csk – Tyrosine-protein kinase, Danio rerio

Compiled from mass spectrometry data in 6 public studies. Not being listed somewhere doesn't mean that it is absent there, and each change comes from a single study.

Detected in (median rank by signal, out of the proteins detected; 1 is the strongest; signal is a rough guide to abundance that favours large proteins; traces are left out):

* PAC2 cells  rank 1300 of 6400 (1 study)
* embryo  rank 1300 of 3800 (1 study)
* sperm  rank 1500 of 4700 (1 study)
* liver  rank 1900 of 5200 (1 study)
* atrium  rank 2300 of 5300 (1 study)
* ventricle  rank 2400 of 5000 (1 study)
* larval trunk  rank 2800 of 5700 (1 study)